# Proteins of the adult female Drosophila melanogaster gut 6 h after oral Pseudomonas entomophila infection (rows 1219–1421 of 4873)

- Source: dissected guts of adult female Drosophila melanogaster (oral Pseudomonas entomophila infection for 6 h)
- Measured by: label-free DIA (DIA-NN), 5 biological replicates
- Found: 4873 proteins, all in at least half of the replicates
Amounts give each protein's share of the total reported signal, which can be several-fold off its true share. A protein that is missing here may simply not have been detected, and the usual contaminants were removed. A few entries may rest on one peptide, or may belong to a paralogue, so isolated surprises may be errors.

| rank | gene | protein | organism | amount (%) | found in |
| --- | --- | --- | --- | --- | --- |
| 1219 | ND-B14.5A | NADH dehydrogenase [ubiquinone] 1 alpha subcomplex subunit 7 | Drosophila melanogaster | 0.012 | 5/5 |
| 1220 | lace | serine C-palmitoyltransferase | Drosophila melanogaster | 0.012 | 5/5 |
| 1221 | Dmel\CG5112 | LD38433p | Drosophila melanogaster | 0.012 | 5/5 |
| 1222 | AP-2sigma | AP complex subunit sigma | Drosophila melanogaster | 0.012 | 5/5 |
| 1223 | Dmel\CG13907 | GH22266p | Drosophila melanogaster | 0.012 | 5/5 |
| 1224 | kraken | Probable serine hydrolase | Drosophila melanogaster | 0.012 | 5/5 |
| 1225 | Tsp42Ef | Tetraspanin | Drosophila melanogaster | 0.012 | 5/5 |
| 1226 | Dmel\CG7523 | Transmembrane protein 192 | Drosophila melanogaster | 0.012 | 5/5 |
| 1227 | ACSL1 | Long-chain-fatty-acid--CoA ligase | Drosophila melanogaster | 0.012 | 5/5 |
| 1228 | mTTF | Transcription termination factor, mitochondrial | Drosophila melanogaster | 0.012 | 5/5 |
| 1229 | Dmel\CG34026 | GEO11136p1 | Drosophila melanogaster | 0.012 | 5/5 |
| 1230 | Cyp6d4 | Probable cytochrome P450 6d4 | Drosophila melanogaster | 0.012 | 5/5 |
| 1231 | Lam | Lamin Dm0 | Drosophila melanogaster | 0.012 | 5/5 |
| 1232 | PpD3 | Protein-serine/threonine phosphatase | Drosophila melanogaster | 0.012 | 5/5 |
| 1233 | Oseg2 | Intraflagellar transport protein 172 homolog | Drosophila melanogaster | 0.012 | 5/5 |
| 1234 | uex | Unextended protein | Drosophila melanogaster | 0.011 | 5/5 |
| 1235 | Pgant9 | Putative polypeptide N-acetylgalactosaminyltransferase 9 | Drosophila melanogaster | 0.011 | 5/5 |
| 1236 | thrS | Threonine--tRNA ligase | Pseudomonas entomophila | 0.011 | 5/5 |
| 1237 | rpsF | Small ribosomal subunit protein bS6 | Pseudomonas entomophila | 0.011 | 5/5 |
| 1238 | p38b | Mitogen-activated protein kinase p38b | Drosophila melanogaster | 0.011 | 5/5 |
| 1239 | Dmel\CG18179 | RE53819p | Drosophila melanogaster | 0.011 | 5/5 |
| 1240 | ifc | Sphingolipid delta(4)-desaturase DES1 | Drosophila melanogaster | 0.011 | 5/5 |
| 1241 | G6pd | Glucose-6-phosphate 1-dehydrogenase | Drosophila melanogaster | 0.011 | 5/5 |
| 1242 | Synd | Syndapin, isoform C | Drosophila melanogaster | 0.011 | 5/5 |
| 1243 | Obsc | Protein Obscurin | Drosophila melanogaster | 0.011 | 5/5 |
| 1244 | CG2640 | GH28833p | Drosophila melanogaster | 0.011 | 5/5 |
| 1245 | adk | Adenylate kinase | Pseudomonas entomophila | 0.011 | 5/5 |
| 1246 | Snx6 | Sorting nexin 6, isoform B | Drosophila melanogaster | 0.011 | 5/5 |
| 1247 | Dmel\CG12237 | LP01149p | Drosophila melanogaster | 0.011 | 5/5 |
| 1248 | Pgm1 | Phosphoglucomutase 1 | Drosophila melanogaster | 0.011 | 5/5 |
| 1249 | htpX | Protease HtpX | Pseudomonas entomophila | 0.011 | 5/5 |
| 1250 | HisRS | Histidine--tRNA ligase | Drosophila melanogaster | 0.011 | 5/5 |
| 1251 | bbg | Big bang, isoform C | Drosophila melanogaster | 0.011 | 5/5 |
| 1252 | ppnP | Pyrimidine/purine nucleoside phosphorylase | Pseudomonas entomophila | 0.011 | 5/5 |
| 1253 | iotaTry | Trypsin iota | Drosophila melanogaster | 0.011 | 5/5 |
| 1254 | PMP34 | Peroxisomal membrane protein 34, isoform A | Drosophila melanogaster | 0.011 | 5/5 |
| 1255 | SmydA-9 | SET and MYND domain containing, arthropod-specific, member 9, isoform A | Drosophila melanogaster | 0.011 | 5/5 |
| 1256 | CG45078 | Uncharacterized protein CG45078 | Drosophila melanogaster | 0.011 | 5/5 |
| 1257 | EMC7 | ER membrane protein complex subunit 7 | Drosophila melanogaster | 0.011 | 5/5 |
| 1258 | ND-B14.5B | NADH dehydrogenase [ubiquinone] 1 subunit C2 | Drosophila melanogaster | 0.011 | 5/5 |
| 1259 | Tina-1 | Troponin C-akin-1 protein | Drosophila melanogaster | 0.011 | 5/5 |
| 1260 | Dmel\CG16965 | MIP16835p1 | Drosophila melanogaster | 0.011 | 5/5 |
| 1261 | eff | Ubiquitin-conjugating enzyme E2-17 kDa | Drosophila melanogaster | 0.011 | 5/5 |
| 1262 | anon-WO0118547.398 | LD45254p | Drosophila melanogaster | 0.011 | 5/5 |
| 1263 | ArfGAP1 | ADP-ribosylation factor GTPase activating protein 1, isoform A | Drosophila melanogaster | 0.011 | 5/5 |
| 1264 | AP-2alpha | AP-2 complex subunit alpha | Drosophila melanogaster | 0.011 | 5/5 |
| 1265 | ry | Xanthine dehydrogenase | Drosophila melanogaster | 0.011 | 5/5 |
| 1266 | pyrH | Uridylate kinase | Pseudomonas entomophila | 0.011 | 5/5 |
| 1267 | 152078_at | glutaryl-CoA dehydrogenase (ETF) | Drosophila melanogaster | 0.011 | 5/5 |
| 1268 | eIF5B | Eukaryotic translation initiation factor 5B | Drosophila melanogaster | 0.011 | 5/5 |
| 1269 | dapB | 4-hydroxy-tetrahydrodipicolinate reductase | Pseudomonas entomophila | 0.011 | 5/5 |
| 1270 | Ndg | Nidogen | Drosophila melanogaster | 0.011 | 5/5 |
| 1271 | mRpL22 | Large ribosomal subunit protein uL22m | Drosophila melanogaster | 0.011 | 5/5 |
| 1272 | l(3)80Fj | Lethal (3) 80Fj, isoform A | Drosophila melanogaster | 0.011 | 5/5 |
| 1273 | BcDNA:RE07994 | Nucleolar protein 16 | Drosophila melanogaster | 0.011 | 5/5 |
| 1274 | Etf-QO | Electron transfer flavoprotein-ubiquinone oxidoreductase | Drosophila melanogaster | 0.011 | 5/5 |
| 1275 | HIP/HIP-R | Hsc70-interacting protein 1 | Drosophila melanogaster | 0.011 | 5/5 |
| 1276 | Pp2A-29B | Serine/threonine-protein phosphatase PP2A 65 kDa regulatory subunit | Drosophila melanogaster | 0.011 | 5/5 |
| 1277 | Dmel\CG2065 | NADP-retinol dehydrogenase | Drosophila melanogaster | 0.011 | 5/5 |
| 1278 | Ciao1 | Probable cytosolic iron-sulfur protein assembly protein Ciao1 | Drosophila melanogaster | 0.011 | 5/5 |
| 1279 | Usp14 | Ubiquitin carboxyl-terminal hydrolase | Drosophila melanogaster | 0.011 | 5/5 |
| 1280 | Dbct | Dihydrolipoamide acetyltransferase component of pyruvate dehydrogenase complex | Drosophila melanogaster | 0.011 | 5/5 |
| 1281 | Dmel\CG2076 | RH72958p | Drosophila melanogaster | 0.011 | 5/5 |
| 1282 | Arp2 | Actin-related protein 2 | Drosophila melanogaster | 0.011 | 5/5 |
| 1283 | tmod | Tropomodulin, isoform N | Drosophila melanogaster | 0.011 | 5/5 |
| 1284 | LanB1 | Laminin subunit beta-1 | Drosophila melanogaster | 0.011 | 5/5 |
| 1285 | Vap33 | LD30122p | Drosophila melanogaster | 0.011 | 5/5 |
| 1286 | Acox1 | Acyl-coenzyme A oxidase 1 | Drosophila melanogaster | 0.011 | 5/5 |
| 1287 | Clc | Clathrin light chain | Drosophila melanogaster | 0.011 | 5/5 |
| 1288 | Dmel\CG32638 | FI19011p1 | Drosophila melanogaster | 0.011 | 5/5 |
| 1289 | Dmel\CG5854 | LD23561p | Drosophila melanogaster | 0.011 | 5/5 |
| 1290 | fadB | Fatty acid oxidation complex subunit alpha | Pseudomonas entomophila | 0.011 | 5/5 |
| 1291 | ens | Ensconsin, isoform F | Drosophila melanogaster | 0.011 | 5/5 |
| 1292 | CG3884 | SD23764p | Drosophila melanogaster | 0.011 | 5/5 |
| 1293 | Dmel\CG6195 | AT06125p | Drosophila melanogaster | 0.011 | 5/5 |
| 1294 | Dmel\CG6180 | GH25425p | Drosophila melanogaster | 0.011 | 5/5 |
| 1295 | sgll | Pyridoxal 5'-phosphate synthase | Drosophila melanogaster | 0.011 | 5/5 |
| 1296 | mRpL12 | GM03767p | Drosophila melanogaster | 0.011 | 5/5 |
| 1297 | CG3364 | GH17623p | Drosophila melanogaster | 0.011 | 5/5 |
| 1298 | Syt4 | FI18813p1 | Drosophila melanogaster | 0.011 | 4/5 |
| 1299 | dally | Division abnormally delayed protein | Drosophila melanogaster | 0.011 | 5/5 |
| 1300 | pont | RuvB-like helicase 1 | Drosophila melanogaster | 0.011 | 5/5 |
| 1301 | glmM | Phosphoglucosamine mutase | Pseudomonas entomophila | 0.011 | 5/5 |
| 1302 | LanB2 | Laminin subunit gamma-1 | Drosophila melanogaster | 0.011 | 5/5 |
| 1303 | CG10220 | RH47216p | Drosophila melanogaster | 0.011 | 5/5 |
| 1304 | Cortactin | Cortactin, isoform A | Drosophila melanogaster | 0.011 | 5/5 |
| 1305 | Rop | Protein ROP | Drosophila melanogaster | 0.011 | 5/5 |
| 1306 | Pgls | Probable 6-phosphogluconolactonase | Drosophila melanogaster | 0.011 | 5/5 |
| 1307 | Dmel\CG18585 | Zinc carboxypeptidase A 1 | Drosophila melanogaster | 0.011 | 5/5 |
| 1308 | CG10977 | Uncharacterized protein, isoform F | Drosophila melanogaster | 0.011 | 5/5 |
| 1309 | CG33254 | Uncharacterized protein, isoform A | Drosophila melanogaster | 0.011 | 5/5 |
| 1310 | mdu | Meduse | Drosophila melanogaster | 0.011 | 5/5 |
| 1311 | anon-WO0140519.208 | LD45181p | Drosophila melanogaster | 0.011 | 5/5 |
| 1312 | TfIIS | Transcription elongation factor S-II | Drosophila melanogaster | 0.011 | 5/5 |
| 1313 | ilvD | Dihydroxy-acid dehydratase | Pseudomonas entomophila | 0.01 | 5/5 |
| 1314 | Pfas | Phosphoribosylformylglycinamidine synthase | Drosophila melanogaster | 0.01 | 5/5 |
| 1315 | anon-WO0172774.89 | Uncharacterized protein, isoform A | Drosophila melanogaster | 0.01 | 5/5 |
| 1316 | SmD3 | Small nuclear ribonucleoprotein Sm D3 | Drosophila melanogaster | 0.01 | 5/5 |
| 1317 | htk | Hat-trick, isoform D | Drosophila melanogaster | 0.01 | 5/5 |
| 1318 | loj | LD30746p | Drosophila melanogaster | 0.01 | 5/5 |
| 1319 | AP-1-2beta | AP complex subunit beta | Drosophila melanogaster | 0.01 | 5/5 |
| 1320 | Acox57D-p | Acyl-coenzyme A oxidase | Drosophila melanogaster | 0.01 | 5/5 |
| 1321 | Cyp9f3 | Cytochrome P450 9f3 | Drosophila melanogaster | 0.01 | 5/5 |
| 1322 | Drp1 | Dynamin-1-like protein | Drosophila melanogaster | 0.01 | 5/5 |
| 1323 | Nsun2 | tRNA (cytosine(34)-C(5))-methyltransferase | Drosophila melanogaster | 0.01 | 5/5 |
| 1324 | SC35 | LD32469p | Drosophila melanogaster | 0.01 | 5/5 |
| 1325 | hlk | Lethal (2) 01289, isoform F | Drosophila melanogaster | 0.01 | 5/5 |
| 1326 | SrpRbeta | Signal recognition particle receptor subunit beta | Drosophila melanogaster | 0.01 | 5/5 |
| 1327 | nudC | Nuclear migration protein nudC | Drosophila melanogaster | 0.01 | 5/5 |
| 1328 | Rac2 | Ras-related protein Rac2 | Drosophila melanogaster | 0.01 | 5/5 |
| 1329 | Dmel\CG3198 | RH42690p | Drosophila melanogaster | 0.01 | 5/5 |
| 1330 | Dmel\CG4301 | Phospholipid-transporting ATPase | Drosophila melanogaster | 0.01 | 5/5 |
| 1331 | Svil | Supervillin, isoform AE | Drosophila melanogaster | 0.01 | 5/5 |
| 1332 | nes | Lysophospholipid acyltransferase 5 | Drosophila melanogaster | 0.01 | 5/5 |
| 1333 | Rheb | GTP-binding protein Rheb homolog | Drosophila melanogaster | 0.01 | 5/5 |
| 1334 | Ndae1 | Anion exchange protein | Drosophila melanogaster | 0.01 | 5/5 |
| 1335 | Srp54k | Signal recognition particle 54 kDa protein | Drosophila melanogaster | 0.01 | 5/5 |
| 1336 | Ras85D | Ras-like protein 1 | Drosophila melanogaster | 0.01 | 5/5 |
| 1337 | Ugt302E1 | UDP-glucuronosyltransferase | Drosophila melanogaster | 0.01 | 5/5 |
| 1338 | Dmel\CG7460 | Uncharacterized protein, isoform B | Drosophila melanogaster | 0.01 | 5/5 |
| 1339 | RpLP2 | Large ribosomal subunit protein P2 | Drosophila melanogaster | 0.01 | 5/5 |
| 1340 | Dmel\CG12926 | FI02944p | Drosophila melanogaster | 0.01 | 5/5 |
| 1341 | CG5721 | Armadillo repeat-containing protein 6 homolog | Drosophila melanogaster | 0.01 | 5/5 |
| 1342 | tig | Trigger factor | Pseudomonas entomophila | 0.01 | 5/5 |
| 1343 | Sac1 | Phosphatidylinositol-3-phosphatase SAC1 | Drosophila melanogaster | 0.01 | 5/5 |
| 1344 | Capr | Caprin homolog | Drosophila melanogaster | 0.01 | 5/5 |
| 1345 | Ppat-Dpck | Bifunctional phosphopantetheine adenylyltransferase - Dephospho-CoA kinase | Drosophila melanogaster | 0.01 | 5/5 |
| 1346 | nop5 | Nucleolar protein 58 | Drosophila melanogaster | 0.01 | 5/5 |
| 1347 | Dmel\CG1703 | ATP-binding cassette sub-family F member 1 | Drosophila melanogaster | 0.01 | 5/5 |
| 1348 | Fpps | Farnesyl pyrophosphate synthase | Drosophila melanogaster | 0.01 | 5/5 |
| 1349 | Rpn12 | 26S proteasome non-ATPase regulatory subunit 8 | Drosophila melanogaster | 0.01 | 5/5 |
| 1350 | BcDNA:RH54117 | Uncharacterized protein, isoform C | Drosophila melanogaster | 0.01 | 5/5 |
| 1351 | aspS | Aspartate--tRNA(Asp/Asn) ligase | Pseudomonas entomophila | 0.01 | 5/5 |
| 1352 | Vps29 | Vacuolar protein sorting-associated protein 29 | Drosophila melanogaster | 0.01 | 5/5 |
| 1353 | yip7 | Machete | Drosophila melanogaster | 0.01 | 5/5 |
| 1354 | Grx1 | Glutaredoxin-2, mitochondrial | Drosophila melanogaster | 0.01 | 5/5 |
| 1355 | GstT4 | GH16740p | Drosophila melanogaster | 0.01 | 5/5 |
| 1356 | alpha-Est7 | Carboxylic ester hydrolase | Drosophila melanogaster | 0.01 | 5/5 |
| 1357 | fray | Non-specific serine/threonine protein kinase | Drosophila melanogaster | 0.01 | 5/5 |
| 1358 | Dmel\CG33301 | Uncharacterized protein, isoform A | Drosophila melanogaster | 0.01 | 5/5 |
| 1359 | poe | Protein purity of essence | Drosophila melanogaster | 0.01 | 5/5 |
| 1360 | AAF47782 | Uncharacterized protein, isoform E | Drosophila melanogaster | 0.01 | 5/5 |
| 1361 | AP-1sigma | AP complex subunit sigma | Drosophila melanogaster | 0.01 | 5/5 |
| 1362 | mRpS5 | Mitochondrial ribosomal protein S5, isoform A | Drosophila melanogaster | 0.0099 | 5/5 |
| 1363 | Dmel\CG11771 | LD37516p | Drosophila melanogaster | 0.0099 | 5/5 |
| 1364 | Gp210 | Nuclear pore membrane glycoprotein 210 | Drosophila melanogaster | 0.0099 | 5/5 |
| 1365 | primo-1 | Low molecular weight phosphotyrosine protein phosphatase 1 | Drosophila melanogaster | 0.0099 | 5/5 |
| 1366 | Trp1 | Translocation protein SEC62 | Drosophila melanogaster | 0.0099 | 5/5 |
| 1367 | Dmel\CG3420 | RE40412p | Drosophila melanogaster | 0.0099 | 5/5 |
| 1368 | Nmt | Glycylpeptide N-tetradecanoyltransferase | Drosophila melanogaster | 0.0099 | 5/5 |
| 1369 | Dmel\CG14966 | RE68649p | Drosophila melanogaster | 0.0099 | 5/5 |
| 1370 | Dpm1 | Dolichol-phosphate mannosyltransferase subunit 1 | Drosophila melanogaster | 0.0099 | 5/5 |
| 1371 | Dmel\CG5787 | LD23647p | Drosophila melanogaster | 0.0098 | 5/5 |
| 1372 | Atx2 | Ataxin-2 homolog | Drosophila melanogaster | 0.0098 | 5/5 |
| 1373 | Dmel\CG6830 | RE03989p | Drosophila melanogaster | 0.0098 | 5/5 |
| 1374 | CG18238 | GH28815p | Drosophila melanogaster | 0.0098 | 5/5 |
| 1375 | Cyp6w1 | Probable cytochrome P450 6w1 | Drosophila melanogaster | 0.0098 | 5/5 |
| 1376 | Ucp4A | RH64870p | Drosophila melanogaster | 0.0098 | 5/5 |
| 1377 | Cyp6a20 | Probable cytochrome P450 6a20 | Drosophila melanogaster | 0.0098 | 5/5 |
| 1378 | chb | CLIP-associating protein | Drosophila melanogaster | 0.0098 | 5/5 |
| 1379 | Galphaq | G protein alpha q subunit | Drosophila melanogaster | 0.0098 | 5/5 |
| 1380 | Act88F | Actin, indirect flight muscle | Drosophila melanogaster | 0.0098 | 5/5 |
| 1381 | Pfdn1 | GEO07746p1 | Drosophila melanogaster | 0.0098 | 5/5 |
| 1382 | Npc2a | NPC intracellular cholesterol transporter 2 homolog a | Drosophila melanogaster | 0.0098 | 5/5 |
| 1383 | l(2)37Bb | FAD-dependent oxidoreductase domain-containing protein 1 homolog | Drosophila melanogaster | 0.0097 | 5/5 |
| 1384 | CG13096 | Ribosomal L1 domain-containing protein CG13096 | Drosophila melanogaster | 0.0097 | 5/5 |
| 1385 | Pmm2 | Phosphomannomutase | Drosophila melanogaster | 0.0097 | 5/5 |
| 1386 | eIF3i | Eukaryotic translation initiation factor 3 subunit I | Drosophila melanogaster | 0.0097 | 5/5 |
| 1387 | atl | Atlastin | Drosophila melanogaster | 0.0097 | 5/5 |
| 1388 | Tmem208 | Transmembrane protein 208 | Drosophila melanogaster | 0.0097 | 5/5 |
| 1389 | Mec2 | Mec2 | Drosophila melanogaster | 0.0097 | 5/5 |
| 1390 | Rpt5 | 26S proteasome regulatory complex subunit p50 | Drosophila melanogaster | 0.0097 | 5/5 |
| 1391 | mRpS17 | GEO07594p1 | Drosophila melanogaster | 0.0097 | 5/5 |
| 1392 | Inos | Inositol-3-phosphate synthase | Drosophila melanogaster | 0.0097 | 5/5 |
| 1393 | Nuak | Nuak1 ortholog, isoform M | Drosophila melanogaster | 0.0097 | 5/5 |
| 1394 | Oat | Ornithine aminotransferase, mitochondrial | Drosophila melanogaster | 0.0096 | 5/5 |
| 1395 | Syx13 | LD27581p | Drosophila melanogaster | 0.0096 | 5/5 |
| 1396 | Dmel\CG18081 | Zinc finger protein 706 | Drosophila melanogaster | 0.0096 | 5/5 |
| 1397 | CG15675 | GM01014p | Drosophila melanogaster | 0.0096 | 5/5 |
| 1398 | Tom40 | Mitochondrial import receptor subunit TOM40 homolog 1 | Drosophila melanogaster | 0.0096 | 5/5 |
| 1399 | glob1 | GEO09476p1 | Drosophila melanogaster | 0.0096 | 5/5 |
| 1400 | epsilonTry | Trypsin epsilon | Drosophila melanogaster | 0.0096 | 5/5 |
| 1401 | elm | Ethanol sensitive with low memory, isoform A | Drosophila melanogaster | 0.0096 | 5/5 |
| 1402 | san | Probable N-acetyltransferase san | Drosophila melanogaster | 0.0096 | 5/5 |
| 1403 | Prosalpha6 | Proteasome subunit alpha type-1 | Drosophila melanogaster | 0.0095 | 5/5 |
| 1404 | Rs1 | RNA helicase | Drosophila melanogaster | 0.0095 | 5/5 |
| 1405 | NitFhit | Nitrilase and fragile histidine triad fusion protein NitFhit | Drosophila melanogaster | 0.0095 | 5/5 |
| 1406 | Mal-A8 | Alpha-glucosidase | Drosophila melanogaster | 0.0095 | 5/5 |
| 1407 | GstD10 | Glutathione S transferase D10, isoform A | Drosophila melanogaster | 0.0095 | 5/5 |
| 1408 | Dmel\CG6230 | FI03653p | Drosophila melanogaster | 0.0094 | 5/5 |
| 1409 | CG13601 | Putative OPA3-like protein CG13603 | Drosophila melanogaster | 0.0094 | 5/5 |
| 1410 | Ufc1 | Ubiquitin-fold modifier-conjugating enzyme 1 | Drosophila melanogaster | 0.0094 | 5/5 |
| 1411 | Sec16 | Secretory 16, isoform I | Drosophila melanogaster | 0.0094 | 5/5 |
| 1412 | Rok | Rho-associated protein kinase | Drosophila melanogaster | 0.0094 | 5/5 |
| 1413 | JYalpha | Sodium/potassium-transporting ATPase subunit alpha | Drosophila melanogaster | 0.0094 | 5/5 |
| 1414 | Dmel\CG42376 | GH09380p1 | Drosophila melanogaster | 0.0094 | 5/5 |
| 1415 | Scamp | Secretory carrier-associated membrane protein | Drosophila melanogaster | 0.0094 | 5/5 |
| 1416 | Cyp6a21 | Probable cytochrome P450 6a21 | Drosophila melanogaster | 0.0094 | 5/5 |
| 1417 | KP78a | Serine/threonine-protein kinase par-1 | Drosophila melanogaster | 0.0094 | 4/5 |
| 1418 | Dmel\CG9953 | Serine protease K12H4.7 | Drosophila melanogaster | 0.0094 | 5/5 |
| 1419 | Dmel\CG42371 | GH19557p | Drosophila melanogaster | 0.0093 | 5/5 |
| 1420 | Trs31 | Trafficking protein particle complex subunit 5 | Drosophila melanogaster | 0.0093 | 5/5 |
| 1421 | mRpL45 | Large ribosomal subunit protein mL45 | Drosophila melanogaster | 0.0093 | 5/5 |